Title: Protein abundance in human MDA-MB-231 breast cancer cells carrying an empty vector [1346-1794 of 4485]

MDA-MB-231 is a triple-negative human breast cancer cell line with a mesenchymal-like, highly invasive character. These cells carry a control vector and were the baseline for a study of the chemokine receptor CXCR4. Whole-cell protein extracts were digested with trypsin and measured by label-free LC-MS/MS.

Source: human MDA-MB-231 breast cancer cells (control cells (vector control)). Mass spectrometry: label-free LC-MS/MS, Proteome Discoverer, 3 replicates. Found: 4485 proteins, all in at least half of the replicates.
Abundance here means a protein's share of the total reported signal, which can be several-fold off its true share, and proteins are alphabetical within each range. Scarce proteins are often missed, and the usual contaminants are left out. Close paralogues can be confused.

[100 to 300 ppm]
ACTL6A (Actin-like protein 6A); ATP1B1 (Sodium/potassium-transporting ATPase subunit beta-1); BAD (Bcl2-associated agonist of cell death); BAZ1B (Tyrosine-protein kinase BAZ1B); BLVRA (Biliverdin reductase A); C1D (Nuclear nucleic acid-binding protein C1D); CALB2 (Calretinin); CAVIN3 (Caveolae-associated protein 3); CENPF (Centromere protein F); CHMP1B (Charged multivesicular body protein 1b); COASY (Bifunctional coenzyme A synthase); CSNK2A1 (Casein kinase II subunit alpha); CUL5 (Cullin-5); DHFR (Dihydrofolate reductase); DHX16 (Pre-mRNA-splicing factor ATP-dependent RNA helicase DHX16); DKC1 (H/ACA ribonucleoprotein complex subunit DKC1); EBP (3-beta-hydroxysteroid-Delta(8),Delta(7)-isomerase); EHD4 (EH domain-containing protein 4); ERH (Enhancer of rudimentary homolog); FARSA (Phenylalanine--tRNA ligase alpha subunit); FKBP5 (Peptidyl-prolyl cis-trans isomerase FKBP5); FLOT2 (Flotillin-2); FNBP1 (Formin-binding protein 1); FTH1 (Ferritin heavy chain); GHITM (Growth hormone-inducible transmembrane protein); GLRX3 (Glutaredoxin-3); GNPDA1 (Glucosamine-6-phosphate deaminase 1); GOLGA4 (Golgin subfamily A member 4); GSTM3 (Glutathione S-transferase Mu 3).
GTPBP1 (GTP-binding protein 1); HSD17B10 (3-hydroxyacyl-CoA dehydrogenase type-2); IDH3B (Isocitrate dehydrogenase [NAD] subunit beta, mitochondrial); IFI16 (Gamma-interferon-inducible protein 16); KIF11 (Kinesin-like protein KIF11); LARP4B (La-related protein 4B); LMAN2 (Vesicular integral-membrane protein VIP36); MAP7D1 (MAP7 domain-containing protein 1); MAPK14 (Mitogen-activated protein kinase 14); MOB1B (MOB kinase activator 1B); MRPL16 (Large ribosomal subunit protein uL16m); MRPS22 (Small ribosomal subunit protein mS22); MRPS23 (Small ribosomal subunit protein mS23); MRPS28 (Small ribosomal subunit protein bS1m); NELFB (Negative elongation factor B); NIT2 (Omega-amidase NIT2); NUCKS1 (Nuclear ubiquitous casein and cyclin-dependent kinase substrate 1); NUP133 (Nuclear pore complex protein Nup133); OCIAD1 (OCIA domain-containing protein 1); P4HA1 (Prolyl 4-hydroxylase subunit alpha-1); PBK (Lymphokine-activated killer T-cell-originated protein kinase); PDS5B (Sister chromatid cohesion protein PDS5 homolog B); PEPD (Xaa-Pro dipeptidase); PFDN1 (Prefoldin subunit 1); PGM3 (Phosphoacetylglucosamine mutase); PKN2 (Serine/threonine-protein kinase N2); PMPCA (Mitochondrial-processing peptidase subunit alpha); PPP1R2 (Protein phosphatase inhibitor 2); PPP6C (Serine/threonine-protein phosphatase 6 catalytic subunit).
PRKAR2A (cAMP-dependent protein kinase type II-alpha regulatory subunit); PRMT5 (Protein arginine N-methyltransferase 5); PRP4K (Serine/threonine-protein kinase PRP4 homolog); PSMD9 (26S proteasome non-ATPase regulatory subunit 9); PURA (Transcriptional activator protein Pur-alpha); PYCR2 (Pyrroline-5-carboxylate reductase 2); RAB32 (Ras-related protein Rab-32); RAPH1 (Ras-associated and pleckstrin homology domains-containing protein 1); RFC2 (Replication factor C subunit 2); RO60 (RNA-binding protein RO60); S100A13 (Protein S100-A13); S100A16 (Protein S100-A16); SCP2 (Sterol carrier protein 2); SLC25A11 (Mitochondrial 2-oxoglutarate/malate carrier protein); SLC35B2 (Adenosine 3'-phospho 5'-phosphosulfate transporter 1); SLC7A5 (Large neutral amino acids transporter small subunit 1); SRM (Spermidine synthase); SRP9 (Signal recognition particle 9 kDa protein); SZRD1 (SUZ RNA-binding domain-containing); TUBG1 (Tubulin gamma-1 chain); TWF1 (Twinfilin-1); TXNL1 (Thioredoxin-like protein 1); UBAP2 (Ubiquitin-associated protein 2); UBE2I (SUMO-conjugating enzyme UBC9); UQCRQ (Cytochrome b-c1 complex subunit 8); UTP20 (Small subunit processome component 20 homolog); VAMP8 (Vesicle-associated membrane protein 8); VPS29 (Vacuolar protein sorting-associated protein 29); XPNPEP1 (Xaa-Pro aminopeptidase 1).
YKT6 (Synaptobrevin homolog YKT6); ZC3H15 (Zinc finger CCCH domain-containing protein 15).

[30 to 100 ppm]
AASS (Alpha-aminoadipic semialdehyde synthase, mitochondrial); ADRM1 (Proteasomal ubiquitin receptor ADRM1); AGK (Acylglycerol kinase, mitochondrial); AIMP2 (Aminoacyl tRNA synthase complex-interacting multifunctional protein 2); AK3 (GTP:AMP phosphotransferase AK3, mitochondrial); ALDH1B1 (Aldehyde dehydrogenase X, mitochondrial); AMPD2 (AMP deaminase 2); ANO6 (Anoctamin-6); ANP32E (Acidic leucine-rich nuclear phosphoprotein 32 family member E); AP2A2 (AP-2 complex subunit alpha-2); APEH (Acylamino-acid-releasing enzyme); APLP2 (Amyloid beta precursor like protein 2); ARHGAP18 (Rho GTPase-activating protein 18); ARL3 (ADP-ribosylation factor-like protein 3); ARMC6 (Armadillo repeat-containing protein 6); ASCC3 (Activating signal cointegrator 1 complex subunit 3); ATP5F1EP2 (ATP synthase subunit epsilon-like protein, mitochondrial); ATP5ME (ATP synthase F(0) complex subunit e, mitochondrial); ATP5PD (ATP synthase peripheral stalk subunit d, mitochondrial); ATP6AP2 (Renin receptor).
ATP6V1E1 (V-type proton ATPase subunit E 1); AUP1 (Lipid droplet-regulating VLDL assembly factor AUP1); BAG3 (BAG family molecular chaperone regulator 3); BAG6 (Large proline-rich protein BAG6); BCAM (Basal cell adhesion molecule); BICD2 (Protein bicaudal D homolog 2); BIN1 (Myc box-dependent-interacting protein 1); BLMH (Bleomycin hydrolase); BLVRB (Flavin reductase (NADPH)); BOP1 (Ribosome biogenesis protein BOP1); BYSL (Bystin); CAB39 (Calcium-binding protein 39); CAP2 (Adenylyl cyclase-associated protein 2); CAT (Catalase); CBR3 (Carbonyl reductase [NADPH] 3); CBX3 (Chromobox protein homolog 3); CD63 (CD63 antigen); CD9 (CD9 antigen); CDK11B (Cyclin-dependent kinase 11B); CEBPZ (CCAAT/enhancer-binding protein zeta).
CELF1 (CUGBP Elav-like family member 1); CHMP3 (Charged multivesicular body protein 3); CHORDC1 (Cysteine and histidine-rich domain-containing protein 1); CKB (Creatine kinase B-type); CLASP1 (CLIP-associating protein 1); CLDND1 (Claudin domain-containing protein 1); CLPX (ATP-dependent clpX-like chaperone, mitochondrial); CMTR1 (Cap-specific mRNA (nucleoside-2'-O-)-methyltransferase 1); CNOT10 (CCR4-NOT transcription complex subunit 10); COPE (Coatomer subunit epsilon); COPS2 (COP9 signalosome complex subunit 2); COPS3 (COP9 signalosome complex subunit 3); COPS5 (COP9 signalosome complex subunit 5); COX5A (Cytochrome c oxidase subunit 5A, mitochondrial); CPOX (Oxygen-dependent coproporphyrinogen-III oxidase, mitochondrial); CPPED1 (Serine/threonine-protein phosphatase CPPED1); CPSF6 (Cleavage and polyadenylation specificity factor subunit 6); CPSF7 (Cleavage and polyadenylation specificity factor subunit 7); CRK (Adapter molecule crk); CRTAP (Cartilage-associated protein).
CSNK2B (Casein kinase II subunit beta); CSTB (Cystatin-B); CSTF1 (Cleavage stimulation factor subunit 1); CSTF2T (Cleavage stimulation factor subunit 2 tau variant); CTBP1 (C-terminal-binding protein 1); CTNNB1 (Catenin beta-1); CTNNBL1 (Beta-catenin-like protein 1); DCPS (m7GpppX diphosphatase); DCTN3 (Dynactin subunit 3); DDT (D-dopachrome decarboxylase); DDX47 (Probable ATP-dependent RNA helicase DDX47); DDX50 (ATP-dependent RNA helicase DDX50); DIAPH3 (Protein diaphanous homolog 3); DLG1 (Disks large homolog 1); DLGAP5 (Disks large-associated protein 5); DNAJC3 (DnaJ homolog subfamily C member 3); DOCK7 (Dedicator of cytokinesis protein 7); DPM1 (Dolichol-phosphate mannosyltransferase subunit 1); DPP9 (Dipeptidyl peptidase 9); DRAP1 (Dr1-associated corepressor).
DRG1 (Developmentally-regulated GTP-binding protein 1); DRG2 (Developmentally-regulated GTP-binding protein 2); DSTN (Destrin); DYNC1LI1 (Cytoplasmic dynein 1 light intermediate chain 1); ECI2 (Enoyl-CoA delta isomerase 2); EDC3 (Enhancer of mRNA-decapping protein 3); EFHD2 (EF-hand domain-containing protein D2); EHBP1L1 (EH domain-binding protein 1-like protein 1); EIF3J (Eukaryotic translation initiation factor 3 subunit J); EIF3M (Eukaryotic translation initiation factor 3 subunit M); EIF4A2 (Eukaryotic initiation factor 4A-II); EIF4G3 (Eukaryotic translation initiation factor 4 gamma 3); ELAC2 (Zinc phosphodiesterase ELAC protein 2); EMC1 (ER membrane protein complex subunit 1); EMC4 (ER membrane protein complex subunit 4); EML2 (Echinoderm microtubule-associated protein-like 2); ENOPH1 (Enolase-phosphatase E1); ENSA (Alpha-endosulfine); ERAP1 (Endoplasmic reticulum aminopeptidase 1); ERI1 (3'-5' exoribonuclease 1).
ESD (S-formylglutathione hydrolase); F3 (Tissue factor); FADS2 (Acyl-CoA 6-desaturase); FAF1 (FAS-associated factor 1); FAM91A1 (Protein FAM91A1); FAM98B (Protein FAM98B); FAU (Ubiquitin-like FUBI-ribosomal protein eS30 fusion protein); FHOD1 (FH1/FH2 domain-containing protein 1); FKBP2 (Peptidyl-prolyl cis-trans isomerase FKBP2); FKBP8 (Peptidyl-prolyl cis-trans isomerase FKBP8); FMNL1 (Formin-like protein 1); FRYL (Protein furry homolog-like); GATAD2A (Transcriptional repressor p66-alpha); GBA1 (Lysosomal acid glucosylceramidase); GCLM (Glutamate--cysteine ligase regulatory subunit); GLG1 (Golgi apparatus protein 1); GNL2 (Nucleolar GTP-binding protein 2); GOLGA2 (Golgin subfamily A member 2); GOLGB1 (Golgin subfamily B member 1); GORASP2 (Golgi reassembly-stacking protein 2).
GPS1 (COP9 signalosome complex subunit 1); GSDME (Gasdermin-E); GTF2A1 (Transcription initiation factor IIA subunit 1); GTF2F1 (General transcription factor IIF subunit 1); GTF3C4 (General transcription factor 3C polypeptide 4); GYS1 (Glycogen [starch] synthase, muscle); H2BC21 (Histone H2B type 2-E); HDHD5 (Haloacid dehalogenase-like hydrolase domain-containing 5); HEATR3 (HEAT repeat-containing protein 3); HEXIM1 (Protein HEXIM1); HIBCH (3-hydroxyisobutyryl-CoA hydrolase, mitochondrial); HIKESHI (Protein Hikeshi); HK2 (Hexokinase-2); HMBS (Porphobilinogen deaminase); HMGA1 (High mobility group protein HMG-I/HMG-Y); HMOX2 (Heme oxygenase 2); HNMT (Histamine N-methyltransferase); HPRT1 (Hypoxanthine-guanine phosphoribosyltransferase); HSD17B11 (Estradiol 17-beta-dehydrogenase 11); HSPBP1 (Hsp70-binding protein 1).
HTATSF1 (17S U2 SnRNP complex component HTATSF1); IDH2 (Isocitrate dehydrogenase [NADP], mitochondrial); IFIT1 (Antiviral innate immune response effector IFIT1); ILKAP (Integrin-linked kinase-associated serine/threonine phosphatase 2C); ITGA2 (Integrin alpha-2); ITGAV (Integrin alpha-V); ITGB4 (Integrin beta-4); IVD (Isovaleryl-CoA dehydrogenase, mitochondrial); KIF2C (Kinesin-like protein KIF2C); KIF3B (Kinesin-like protein KIF3B); KIFBP (KIF-binding protein); KPNA3 (Importin subunit alpha-4); LAS1L (Ribosomal biogenesis protein LAS1L); LDLR (Low-density lipoprotein receptor); LIMCH1 (LIM and calponin homology domains-containing protein 1); LMAN2L (VIP36-like protein); LMF2 (Lipase maturation factor 2); LRRC47 (Leucine-rich repeat-containing protein 47); LSM14A (Protein LSM14 homolog A); LSM8 (U6 snRNA-associated Sm-like protein LSm8).
LUC7L3 (Luc7-like protein 3); MAGT1 (Dolichyl-diphosphooligosaccharide--protein glycosyltransferase subunit MAGT1); MANF (Mesencephalic astrocyte-derived neurotrophic factor); MAT2B (Methionine adenosyltransferase 2 subunit beta); MCCC2 (Methylcrotonoyl-CoA carboxylase beta chain, mitochondrial); ME1 (NADP-dependent malic enzyme); MESD (LRP chaperone MESD); METTL3 (N(6)-adenosine-methyltransferase catalytic subunit METTL3); MKRN2 (E3 ubiquitin-protein ligase makorin-2); MMS19 (MMS19 nucleotide excision repair protein homolog); MRPL39 (Large ribosomal subunit protein mL39); MRPL45 (Large ribosomal subunit protein mL45); MRPS2 (Small ribosomal subunit protein uS2m); MRPS26 (Small ribosomal subunit protein mS26); MRPS27 (Small ribosomal subunit protein mS27); MRTO4 (mRNA turnover protein 4 homolog); MT-CO2 (Cytochrome c oxidase subunit 2); MTCH1 (Mitochondrial carrier homolog 1); MTREX (Exosome RNA helicase MTR4); MTX1 (Metaxin-1).
MYO6 (Unconventional myosin-VI); NAE1 (NEDD8-activating enzyme E1 regulatory subunit); NARS1 (Asparagine--tRNA ligase, cytoplasmic); NCOA5 (Nuclear receptor coactivator 5); NDUFA9 (NADH dehydrogenase [ubiquinone] 1 alpha subcomplex subunit 9, mitochondrial); NDUFAF2 (NADH dehydrogenase [ubiquinone] 1 alpha subcomplex assembly factor 2); NDUFB10 (NADH dehydrogenase [ubiquinone] 1 beta subcomplex subunit 10); NDUFS2 (NADH dehydrogenase [ubiquinone] iron-sulfur protein 2, mitochondrial); NDUFS3 (NADH dehydrogenase [ubiquinone] iron-sulfur protein 3, mitochondrial); NDUFV1 (NADH dehydrogenase [ubiquinone] flavoprotein 1, mitochondrial); NEDD4L (E3 ubiquitin-protein ligase NEDD4-like); NEMF (Ribosome quality control complex subunit NEMF); NHERF2 (Na(+)/H(+) exchange regulatory cofactor NHE-RF2); NOC2L (Nucleolar complex protein 2 homolog); NOC3L (Nucleolar complex protein 3 homolog); NOP58 (Nucleolar protein 58); NPLOC4 (Nuclear protein localization protein 4 homolog); NRDC (Nardilysin); NT5C2 (Cytosolic purine 5'-nucleotidase); NT5E (5'-nucleotidase).
NUDCD2 (NudC domain-containing protein 2); NUDCD3 (NudC domain-containing protein 3); NUF2 (Kinetochore protein Nuf2); NUP50 (Nuclear pore complex protein Nup50); NUP54 (Nucleoporin p54); NUP88 (Nuclear pore complex protein Nup88); NXF1 (Nuclear RNA export factor 1); OCIAD2 (OCIA domain-containing protein 2); OGA (Protein O-GlcNAcase); OGFR (Opioid growth factor receptor); OGT (UDP-N-acetylglucosamine--peptide N-acetylglucosaminyltransferase 110 kDa subunit); ORC3 (Origin recognition complex subunit 3); PABPN1 (Polyadenylate-binding protein 2); PAPSS1 (Bifunctional 3'-phosphoadenosine 5'-phosphosulfate synthase 1); PAXX (Protein PAXX); PBDC1 (Protein PBDC1); PCYT1A (Choline-phosphate cytidylyltransferase A); PDE12 (2',5'-phosphodiesterase 12); PDLIM1 (PDZ and LIM domain protein 1); PGAM5 (Serine/threonine-protein phosphatase PGAM5, mitochondrial).
PGP (Glycerol-3-phosphate phosphatase); PIN4 (Peptidyl-prolyl cis-trans isomerase NIMA-interacting 4); PKN1 (Serine/threonine-protein kinase N1); PLCG1 (1-phosphatidylinositol 4,5-bisphosphate phosphodiesterase gamma-1); PLOD3 (Multifunctional procollagen lysine hydroxylase and glycosyltransferase LH3); PMVK (Phosphomevalonate kinase); PNPT1 (Polyribonucleotide nucleotidyltransferase 1, mitochondrial); POGLUT3 (Protein O-glucosyltransferase 3); POLDIP3 (Polymerase delta-interacting protein 3); POLR1A (DNA-directed RNA polymerase I subunit RPA1); POLR2A (DNA-directed RNA polymerase II subunit RPB1); PPAT (Amidophosphoribosyltransferase); PPIH (Peptidyl-prolyl cis-trans isomerase H); PPIL3 (Peptidyl-prolyl cis-trans isomerase-like 3); PPP1R13L (RelA-associated inhibitor); PPP1R9B (Neurabin-2); PPP2CA (Serine/threonine-protein phosphatase 2A catalytic subunit alpha isoform); PPP2R1B (Serine/threonine-protein phosphatase 2A 65 kDa regulatory subunit A beta isoform); PPP4R1 (Serine/threonine-protein phosphatase 4 regulatory subunit 1); PPP6R3 (Serine/threonine-protein phosphatase 6 regulatory subunit 3).
PRDX5 (Peroxiredoxin-5, mitochondrial); PROSER2 (Proline and serine-rich protein 2); PRRC1 (Protein PRRC1); PRRC2A (Protein PRRC2A); PSIP1 (PC4 and SFRS1-interacting protein); PSMB3 (Proteasome subunit beta type-3); PTCD3 (Small ribosomal subunit protein mS39); PTGR1 (Prostaglandin reductase 1); PTPN23 (Tyrosine-protein phosphatase non-receptor type 23); PUM1 (Pumilio homolog 1); RAB13 (Ras-related protein Rab-13); RAB21 (Ras-related protein Rab-21); RAB3GAP1 (Rab3 GTPase-activating protein catalytic subunit); RAB3GAP2 (Rab3 GTPase-activating protein non-catalytic subunit); RABL3 (Rab-like protein 3); RAE1 (mRNA export factor RAE1); RALA (Ras-related protein Ral-A); RALB (Ras-related protein Ral-B); RANBP3 (Ran-binding protein 3); RBM12 (RNA-binding protein 12).
RBM26 (RNA-binding protein 26); RBM28 (RNA-binding protein 28); RDH11 (Retinol dehydrogenase 11); RECQL (ATP-dependent DNA helicase Q1); RELA (Transcription factor p65); RHOC (Rho-related GTP-binding protein RhoC); RPIA (Ribose-5-phosphate isomerase); RPL37A (Large ribosomal subunit protein eL43); RPL39 (Large ribosomal subunit protein eL39); RPRD1B (Regulation of nuclear pre-mRNA domain-containing protein 1B); RRAS (Ras-related protein R-Ras); RRP15 (RRP15-like protein); SAMM50 (Sorting and assembly machinery component 50 homolog); SCAMP3 (Secretory carrier-associated membrane protein 3); SCYL1 (N-terminal kinase-like protein); SDE2 (Splicing regulator SDE2); SEC16A (Protein transport protein Sec16A); SEC24C (Protein transport protein Sec24C); SEC62 (Translocation protein SEC62); SETD7 (Histone-lysine N-methyltransferase SETD7).
SF3B4 (Splicing factor 3B subunit 4); SF3B6 (Splicing factor 3B subunit 6); SGTA (Small glutamine-rich tetratricopeptide repeat-containing protein alpha); SH3BGRL (Adapter SH3BGRL); SLC25A10 (Mitochondrial dicarboxylate carrier); SLC25A13 (Electrogenic aspartate/glutamate antiporter SLC25A13, mitochondrial); SLC39A7 (Zinc transporter SLC39A7); SLC7A1 (High affinity cationic amino acid transporter 1); SLTM (SAFB-like transcription modulator); SMNDC1 (Survival of motor neuron-related-splicing factor 30); SMPD4 (Sphingomyelin phosphodiesterase 4); SMURF2 (E3 ubiquitin-protein ligase SMURF2); SNRNP40 (U5 small nuclear ribonucleoprotein 40 kDa protein); SNRPD3 (Small nuclear ribonucleoprotein Sm D3); SNX2 (Sorting nexin-2); SPCS3 (Signal peptidase complex subunit 3); SRPRB (Signal recognition particle receptor subunit beta); SRSF10 (Serine/arginine-rich splicing factor 10); SRSF5 (Serine/arginine-rich splicing factor 5); SSR1 (Translocon-associated protein subunit alpha).
STAM (Signal transducing adapter molecule 1); STK24 (Serine/threonine-protein kinase 24); STK4 (Serine/threonine-protein kinase 4); STX12 (Syntaxin-12); STX7 (Syntaxin-7); STXBP1 (Syntaxin-binding protein 1); STXBP2 (Syntaxin-binding protein 2); SUCLA2 (Succinate--CoA ligase [ADP-forming] subunit beta, mitochondrial); SUMF2 (Inactive C-alpha-formylglycine-generating enzyme 2); SUMO1 (Small ubiquitin-related modifier 1); SUN1 (SUN domain-containing protein 1); SURF4 (Surfeit locus protein 4); SYMPK (Symplekin); TANC1 (Protein TANC1); TBCD (Tubulin-specific chaperone D); TBL1XR1 (F-box-like/WD repeat-containing protein TBL1XR1); TCEA1 (Transcription elongation factor A protein 1); TCEAL3 (Transcription elongation factor A protein-like 3); TIAL1 (Nucleolysin TIAR); TIMM50 (Mitochondrial import inner membrane translocase subunit TIM50).
TIPRL (TIP41-like protein); TLN2 (Talin-2); TM9SF3 (Transmembrane 9 superfamily member 3); TMCO1 (Calcium load-activated calcium channel); TOLLIP (Toll-interacting protein); TPD52 (Tumor protein D52); TRIP13 (Pachytene checkpoint protein 2 homolog); TRMT1 (tRNA (guanine(26)-N(2))-dimethyltransferase); TRMT10C (tRNA methyltransferase 10 homolog C); TRMT6 (tRNA (adenine(58)-N(1))-methyltransferase non-catalytic subunit TRM6); TSG101 (Tumor susceptibility gene 101 protein); TSR1 (Pre-rRNA-processing protein TSR1 homolog); TUBA1C (Tubulin alpha-1C chain); TUBB2A (Tubulin beta-2A chain); TXNDC17 (Thioredoxin domain-containing protein 17); UACA (Uveal autoantigen with coiled-coil domains and ankyrin repeats); UBASH3B (Ubiquitin-associated and SH3 domain-containing protein B); UBE2D2 (Ubiquitin-conjugating enzyme E2 D2); UBE2R2 (Ubiquitin-conjugating enzyme E2 R2); UBE2Z (Ubiquitin-conjugating enzyme E2 Z).
UBE3A (Ubiquitin-protein ligase E3A); UBE4A (Ubiquitin conjugation factor E4 A); UBL5 (Ubiquitin-like protein 5); UGDH (UDP-glucose 6-dehydrogenase); UQCRB (Cytochrome b-c1 complex subunit 7); UQCRFS1 (Cytochrome b-c1 complex subunit Rieske, mitochondrial); USP39 (Ubiquitin carboxyl-terminal hydrolase 39); VAMP3 (Vesicle-associated membrane protein 3); VRK1 (Serine/threonine-protein kinase VRK1); WASL (Actin nucleation-promoting factor WASL); WDR12 (Ribosome biogenesis protein WDR12); WDR26 (WD repeat-containing protein 26); WDR43 (WD repeat-containing protein 43); WRNIP1 (ATPase WRNIP1); YBX3 (Y-box-binding protein 3); YES1 (Tyrosine-protein kinase Yes); YTHDF2 (YTH domain-containing family protein 2); ZC3H14 (Zinc finger CCCH domain-containing protein 14); ZC3HAV1 (Zinc finger CCCH-type antiviral protein 1); ZW10 (Centromere/kinetochore protein zw10 homolog).